== Carbonyl reductase [NADPH] 1 (CBR1) in Macaca fascicularis ==

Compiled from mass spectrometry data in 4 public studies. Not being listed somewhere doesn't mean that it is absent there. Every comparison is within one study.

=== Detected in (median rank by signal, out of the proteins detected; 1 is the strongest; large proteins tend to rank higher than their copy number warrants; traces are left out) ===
- liver — no. 70 of 4300 (1 study)
- spinal cord — no. 120 of 5200 (1 study)
- cerebral cortex — no. 140 of 5300 (1 study)
- sperm — no. 840 of 1500 (1 study)

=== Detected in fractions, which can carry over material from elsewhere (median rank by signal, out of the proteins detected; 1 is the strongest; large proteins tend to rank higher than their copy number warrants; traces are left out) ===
- cerebral cortex, synaptosomes — no. 230 of 7900 (1 study)